# Oryctolagus cuniculus Eukaryotic translation initiation factor 3 subunit H (EIF3H)

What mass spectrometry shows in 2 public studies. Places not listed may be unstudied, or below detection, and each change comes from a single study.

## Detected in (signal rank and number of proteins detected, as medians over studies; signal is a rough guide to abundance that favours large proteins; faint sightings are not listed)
heart left ventricle  rank 1000 of 4300 (1 study)
liver (Oryctolagus cuniculus with Rabbit haemorrhagic disease virus)  rank 740 of 1200 (1 study)
liver  rank 780 of 1100 (1 study)